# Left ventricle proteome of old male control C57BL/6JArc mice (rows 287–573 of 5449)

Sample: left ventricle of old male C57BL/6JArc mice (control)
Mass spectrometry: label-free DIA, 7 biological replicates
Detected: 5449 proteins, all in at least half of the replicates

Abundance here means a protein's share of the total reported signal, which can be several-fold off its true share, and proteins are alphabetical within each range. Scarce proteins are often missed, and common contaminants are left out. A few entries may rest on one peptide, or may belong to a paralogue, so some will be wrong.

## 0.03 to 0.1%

| gene name | description |
| --- | --- |
| Acad8 | Isobutyryl-CoA dehydrogenase, mitochondrial |
| Acad9 | Complex I assembly factor ACAD9, mitochondrial |
| Acadsb | Short/branched chain specific acyl-CoA dehydrogenase, mitochondrial |
| Actbl2 | Beta-actin-like protein 2 |
| Acyp2 | Acylphosphatase-2 |
| Adipoq | Adiponectin |
| Adss1 | Adenylosuccinate synthetase isozyme 1 |
| Ahsg | Alpha-2-HS-glycoprotein |
| Ak3 | GTP:AMP phosphotransferase AK3, mitochondrial |
| Aldh5a1 | Succinate-semialdehyde dehydrogenase, mitochondrial |
| Anxa5 | Annexin A5 |
| Anxa6 | Annexin A6 |
| Apool | MICOS complex subunit Mic27 |
| Aqp1 | Aquaporin-1 |
| Atp1a2 | Sodium/potassium-transporting ATPase subunit alpha-2 |
| Atp5f1d | ATP synthase F(1) complex subunit delta, mitochondrial |
| Atp5if1 | ATPase inhibitor, mitochondrial |
| Atp5mk | ATP synthase F(0) complex subunit k, mitochondrial |
| Bag3 | BAG family molecular chaperone regulator 3 |
| Bckdhb | 2-oxoisovalerate dehydrogenase subunit beta, mitochondrial |
| C1qbp | Complement component 1 Q subcomponent-binding protein, mitochondrial |
| Ca2 | Carbonic anhydrase 2 |
| Capza2 | F-actin-capping protein subunit alpha-2 |
| Capzb | F-actin-capping protein subunit beta |
| Cav1 | Caveolin-1 |
| Cavin4 | Caveolae-associated protein 4 |
| Cbr4 | 3-oxoacyl-[acyl-carrier-protein] reductase |
| Cdh13 | Cadherin-13 |
| Cdh2 | Cadherin-2 |
| Cfl1 | Cofilin-1 |
| Clybl | Citramalyl-CoA lyase, mitochondrial |
| Col4a1 | Collagen alpha-1(IV) chain |
| Col4a3 | Collagen alpha-3(IV) chain |
| Col6a2 | Collagen alpha-2(VI) chain |
| Cox7a2 | Cytochrome c oxidase subunit 7A2, mitochondrial |
| Cox7c | Cytochrome c oxidase subunit 7C, mitochondrial |
| Ctsb | Cathepsin B |
| Dhrs4 | Dehydrogenase/reductase SDR family member 4 |
| Dsp | Desmoplakin |
| Dynll2 | Dynein light chain 2, cytoplasmic |
| Eci2 | Enoyl-CoA delta isomerase 2 |
| Ehd2 | EH domain-containing protein 2 |
| Eif4a1 | Eukaryotic initiation factor 4A-I |
| Eln | Elastin |
| Fbn1 | Fibrillin-1 |
| Fkbp1a | Peptidyl-prolyl cis-trans isomerase FKBP1A |
| Flnc | Filamin-C |
| Fxyd1 | Phospholemman |
| Gnai2 | Guanine nucleotide-binding protein G(i) subunit alpha-2 |
| Gpx4 | Phospholipid hydroperoxide glutathione peroxidase GPX4 |
| Gsto1 | Glutathione S-transferase omega-1 |
| H2ac20/Hist2h2aa1 | Histone H2A type 2-C |
| Hhatl | Protein-cysteine N-palmitoyltransferase HHAT-like protein |
| Hibch | 3-hydroxyisobutyryl-CoA hydrolase, mitochondrial |
| Hk1 | Hexokinase-1 |
| Hk2 | Hexokinase-2 |
| Hsd17b8 | (3R)-3-hydroxyacyl-CoA dehydrogenase |
| Hsdl2 | Hydroxysteroid dehydrogenase-like protein 2 |
| Hsp90aa1 | Heat shock protein HSP 90-alpha |
| Hspg2 | Basement membrane-specific heparan sulfate proteoglycan core protein |
| Ighg2b | Immunoglobulin heavy constant gamma 2B |
| Ighm | Immunoglobulin heavy constant mu |
| Isoc2a | Isochorismatase domain-containing protein 2A |
| Jup | Junction plakoglobin |
| Kyat3 | Kynurenine--oxoglutarate transaminase 3 |
| Lama2 | Laminin subunit alpha-2 |
| Lamb1 | Laminin subunit beta-1 |
| Lamb2 | Laminin subunit beta-2 |
| Lamc1 | Laminin subunit gamma-1 |
| Lgals1 | Galectin-1 |
| Lmna | Prelamin-A/C |
| Lonp1 | Lon protease homolog, mitochondrial |
| Maob | Amine oxidase [flavin-containing] B |
| Mccc1 | Methylcrotonoyl-CoA carboxylase subunit alpha, mitochondrial |
| Mccc2 | Methylcrotonoyl-CoA carboxylase beta chain, mitochondrial |
| Me3 | NADP-dependent malic enzyme, mitochondrial |
| Mgst3 | Glutathione S-transferase 3, mitochondrial |
| Micos13 | MICOS complex subunit MIC13 |
| Msn | Moesin |
| mt-Nd3 | NADH-ubiquinone oxidoreductase chain 3 |
| Mtch2 | Mitochondrial carrier homolog 2 |
| Mtnd1 | NADH-ubiquinone oxidoreductase chain 1 |
| Myh8 | Myosin-8 |
| Myot | Myotilin |
| Nampt | Nicotinamide phosphoribosyltransferase |
| Naxe | NAD(P)H-hydrate epimerase |
| Ndufa11 | NADH dehydrogenase [ubiquinone] 1 alpha subcomplex subunit 11 |
| Nid1 | Nidogen-1 |
| Nqo1 | NAD(P)H dehydrogenase [quinone] 1 |
| Pccb | Propionyl-CoA carboxylase beta chain, mitochondrial |
| Pdk2 | [Pyruvate dehydrogenase (acetyl-transferring)] kinase isozyme 2, mitochondrial |
| Pfn1 | Profilin-1 |
| Pgls | 6-phosphogluconolactonase |
| Plin4 | Perilipin-4 |
| Ppp2ca | Serine/threonine-protein phosphatase 2A catalytic subunit alpha isoform |
| Pzp | Pregnancy zone protein |
| Ran | GTP-binding nuclear protein Ran |
| Reep5 | Receptor expression-enhancing protein 5 |
| Rmdn1 | Regulator of microtubule dynamics protein 1 |
| Romo1 | Reactive oxygen species modulator 1 |
| Rpl7a | Large ribosomal subunit protein eL8 |
| Rps25 | Small ribosomal subunit protein eS25 |
| Rpsa | Small ribosomal subunit protein uS2 |
| Ryr2 | Ryanodine receptor 2 |
| Sdr39u1 | Epimerase family protein SDR39U1 |
| Serpina3k | Serine protease inhibitor A3K |
| Slc25a13 | Electrogenic aspartate/glutamate antiporter SLC25A13, mitochondrial |
| Sorbs1 | Sorbin and SH3 domain-containing protein 1 |
| Sorbs2 | Sorbin and SH3 domain-containing protein 2 |
| Spr | Sepiapterin reductase |
| Suclg2 | Succinate--CoA ligase [GDP-forming] subunit beta, mitochondrial |
| Tmem14c | Transmembrane protein 14C |
| Tomm20 | Mitochondrial import receptor subunit TOM20 homolog |
| Trim72 | Tripartite motif-containing protein 72 |
| Tuba8 | Tubulin alpha-8 chain |
| Twnk | Twinkle mtDNA helicase |
| Uba1 | Ubiquitin-like modifier-activating enzyme 1 |
| Ube2n | Ubiquitin-conjugating enzyme E2 N |
| Ugp2 | UTP--glucose-1-phosphate uridylyltransferase |
| Uqcrh | Cytochrome b-c1 complex subunit 6, mitochondrial |
| Vcp | Transitional endoplasmic reticulum ATPase |
| Wdr1 | WD repeat-containing protein 1 |
| Ywhah | 14-3-3 protein eta |

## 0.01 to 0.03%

| gene name | protein name |
| --- | --- |
| Ablim1 | Actin-binding LIM protein 1 |
| Acsf2 | Medium-chain acyl-CoA ligase ACSF2, mitochondrial |
| Actg2 | Actin, gamma-enteric smooth muscle |
| Adh5 | Alcohol dehydrogenase class-3 |
| Adk | Adenosine kinase |
| Afg2a | ATPase family gene 2 protein homolog A |
| Afg3l2 | Mitochondrial inner membrane m-AAA protease component AFG3L2 |
| Ak2 | Adenylate kinase 2, mitochondrial |
| Ak4 | Adenylate kinase 4, mitochondrial |
| Anxa2 | Annexin A2 |
| Atad1 | Outer mitochondrial transmembrane helix translocase |
| Bckdha | 2-oxoisovalerate dehydrogenase subunit alpha, mitochondrial |
| Bcl2l13 | Bcl-2-like protein 13 |
| Ca1 | Carbonic anhydrase 1 |
| Calr | Calreticulin |
| Canx | Calnexin |
| Cat | Catalase |
| Cavin2 | Caveolae-associated protein 2 |
| Cct8 | T-complex protein 1 subunit theta |
| Ces1 | Liver carboxylesterase 1 |
| Chchd2 | Coiled-coil-helix-coiled-coil-helix domain-containing protein 2 |
| Ckb | Creatine kinase B-type |
| Cnrip1 | CB1 cannabinoid receptor-interacting protein 1 |
| Coq3 | Ubiquinone biosynthesis O-methyltransferase, mitochondrial |
| Coq6 | Ubiquinone biosynthesis monooxygenase COQ6, mitochondrial |
| Cox20 | Cytochrome c oxidase assembly protein COX20, mitochondrial |
| Cox6a1 | Cytochrome c oxidase subunit 6A1, mitochondrial |
| Cyb5b | Cytochrome b5 type B |
| Dbi | Acyl-CoA-binding protein |
| Dbt | Lipoamide acyltransferase component of branched-chain alpha-keto acid dehydrogenase complex, mitochondrial |
| Dglucy | D-glutamate cyclase, mitochondrial |
| Dmd | Dystrophin |
| Dnaja2 | DnaJ homolog subfamily A member 2 |
| Dnaja3 | DnaJ homolog subfamily A member 3, mitochondrial |
| Dstn | Destrin |
| Dync1h1 | Cytoplasmic dynein 1 heavy chain 1 |
| Eef1d | Elongation factor 1-delta |
| Eef1g | Elongation factor 1-gamma |
| Ehd1 | EH domain-containing protein 1 |
| Ehd4 | EH domain-containing protein 4 |
| Eif5a | Eukaryotic translation initiation factor 5A-1 |
| Elob | Elongin-B |
| Endog | Endonuclease G, mitochondrial |
| Esd | S-formylglutathione hydrolase |
| Fabp5 | Fatty acid-binding protein 5 |
| Fahd2a | Oxaloacetate tautomerase Fahd2a, mitochondrial |
| Fam162a | Protein FAM162A |
| Fga | Fibrinogen alpha chain |
| Fgb | Fibrinogen beta chain |
| Fis1 | Mitochondrial fission 1 protein |
| Fkbp3 | Peptidyl-prolyl cis-trans isomerase FKBP3 |
| Ftl1 | Ferritin light chain 1 |
| Gask1b | Golgi-associated kinase 1B |
| Gcdh | Glutaryl-CoA dehydrogenase, mitochondrial |
| Gdi2 | Rab GDP dissociation inhibitor beta |
| Gfm1 | Elongation factor G, mitochondrial |
| Gja1 | Gap junction alpha-1 protein |
| Gk | Glycerol kinase |
| Glo1 | Lactoylglutathione lyase |
| Glud1 | Glutamate dehydrogenase 1, mitochondrial |
| Gnb2 | Guanine nucleotide-binding protein G(I)/G(S)/G(T) subunit beta-2 |
| Grhpr | Glyoxylate reductase/hydroxypyruvate reductase |
| Grpel1 | GrpE protein homolog 1, mitochondrial |
| Gtf3c4 | General transcription factor 3C polypeptide 4 |
| Gyg1 | Glycogenin-1 |
| Hint2 | Adenosine 5'-monophosphoramidase HINT2 |
| Hnrnpk | Heterogeneous nuclear ribonucleoprotein K |
| Hnrnpu | Heterogeneous nuclear ribonucleoprotein U |
| Hsp90b1 | Endoplasmin |
| Hspb7 | Heat shock protein beta-7 |
| Hspb8 | Heat shock protein beta-8 |
| Iars2 | Isoleucine--tRNA ligase, mitochondrial |
| Ighg/Ighg2a | Ig gamma-2A chain C region, A allele |
| Igkc | Immunoglobulin kappa constant |
| Kgd4 | Alpha-ketoglutarate dehydrogenase component 4 |
| Kng1 | Kininogen-1 |
| Letm1 | Mitochondrial proton/calcium exchanger protein |
| Lrpprc | Leucine-rich PPR motif-containing protein, mitochondrial |
| Lum | Lumican |
| Lypla1 | Acyl-protein thioesterase 1 |
| Macroh2a1 | Core histone macro-H2A.1 |
| Mdp1 | Magnesium-dependent phosphatase 1 |
| Micos10 | MICOS complex subunit Mic10 |
| Mlycd | Malonyl-CoA decarboxylase, mitochondrial |
| Mmut | Methylmalonyl-CoA mutase, mitochondrial |
| Mpi | Mannose-6-phosphate isomerase |
| Mt-Cyb | Cytochrome b |
| mt-Nd2 | NADH-ubiquinone oxidoreductase chain 2 |
| Mtnd5 | NADH-ubiquinone oxidoreductase chain 5 |
| Mtx2 | Metaxin-2 |
| Myh9 | Myosin-9 |
| Myl9 | Myosin regulatory light polypeptide 9 |
| Naca | Nascent polypeptide-associated complex subunit alpha, muscle-specific form |
| Nceh1 | Neutral cholesterol ester hydrolase 1 |
| Ociad1 | OCIA domain-containing protein 1 |
| Opa1 | Dynamin-like GTPase OPA1, mitochondrial |
| Or1m1 | Olfactory receptor 1M1 |
| P01864 | Ig gamma-2A chain C region secreted form |
| Pcbp1 | Poly(rC)-binding protein 1 |
| Pdia3 | Protein disulfide-isomerase A3 |
| Pdlim1 | PDZ and LIM domain protein 1 |
| Pgam1 | Phosphoglycerate mutase 1 |
| Pgp | Glycerol-3-phosphate phosphatase |
| Phpt1 | 14 kDa phosphohistidine phosphatase |
| Pkp2 | Plakophilin-2 |
| Plec | Plectin |
| Plin3 | Perilipin-3 |
| Ppa2 | Inorganic pyrophosphatase 2, mitochondrial |
| Ppp2r1a | Serine/threonine-protein phosphatase 2A 65 kDa regulatory subunit A alpha isoform |
| Prxl2b | Prostamide/prostaglandin F synthase |
| Psma1 | Proteasome subunit alpha type-1 |
| Ptgr2 | Prostaglandin reductase 2 |
| Q8VE95 | UPF0598 protein C8orf82 homolog |
| Q99KU6 | Bombesin receptor-activated protein C6orf89 homolog |
| Qdpr | Dihydropteridine reductase |
| Rab11b | Ras-related protein Rab-11B |
| Rac1 | Ras-related C3 botulinum toxin substrate 1 |
| Rack1 | Small ribosomal subunit protein RACK1 |
| Rap1a | Ras-related protein Rap-1A |
| Rhoa | Transforming protein RhoA |
| Rpl10 | Large ribosomal subunit protein uL16 |
| Rpl13 | Large ribosomal subunit protein eL13 |
| Rpl14 | Large ribosomal subunit protein eL14 |
| Rpl18 | Large ribosomal subunit protein eL18 |
| Rpl22 | Large ribosomal subunit protein eL22 |
| Rpl27a | Large ribosomal subunit protein uL15 |
| Rpl6 | Large ribosomal subunit protein eL6 |
| Rpl7 | Large ribosomal subunit protein uL30 |
| Rpl8 | Large ribosomal subunit protein uL2 |
| Rps13 | Small ribosomal subunit protein uS15 |
| Rps14 | Small ribosomal subunit protein uS11 |
| Rps18 | Small ribosomal subunit protein uS13 |
| Rps19 | Small ribosomal subunit protein eS19 |
| Rps2 | Small ribosomal subunit protein uS5 |
| Rps21 | Small ribosomal subunit protein eS21 |
| Rps3 | Small ribosomal subunit protein uS3 |
| Rps4x | Small ribosomal subunit protein eS4 |
| Rps8 | Small ribosomal subunit protein eS8 |
| Rtn2 | Reticulon-2 |
| Scp2 | Sterol carrier protein 2 |
| Sdhd | Succinate dehydrogenase [ubiquinone] cytochrome b small subunit, mitochondrial |
| Serpina1b | Alpha-1-antitrypsin 1-2 |
| Serpina1c | Alpha-1-antitrypsin 1-3 |
| Serpinb6 | Serpin B6 |
| Serpinc1 | Antithrombin-III |
| Sgcb | Beta-sarcoglycan |
| Slc16a1 | Monocarboxylate transporter 1 |
| Slc25a42 | Mitochondrial coenzyme A transporter SLC25A42 |
| Sptan1 | Spectrin alpha chain, non-erythrocytic 1 |
| Sptbn1 | Spectrin beta chain, non-erythrocytic 1 |
| Srprb | Signal recognition particle receptor subunit beta |
| Sspn | Sarcospan |
| Syne1 | Nesprin-1 |
| Tagln2 | Transgelin-2 |
| Tcap | Telethonin |
| Timm13 | Mitochondrial import inner membrane translocase subunit Tim13 |
| Tmod1 | Tropomodulin-1 |
| Tomm40 | Mitochondrial import receptor subunit TOM40 homolog |
| Topbp1 | DNA topoisomerase 2-binding protein 1 |
| Tshz1 | Teashirt homolog 1 |
| Tuba1c | Tubulin alpha-1C chain |
| Tubb5 | Tubulin beta-5 chain |
| Vapb | Vesicle-associated membrane protein-associated protein B |
| Vps26a | Vacuolar protein sorting-associated protein 26A |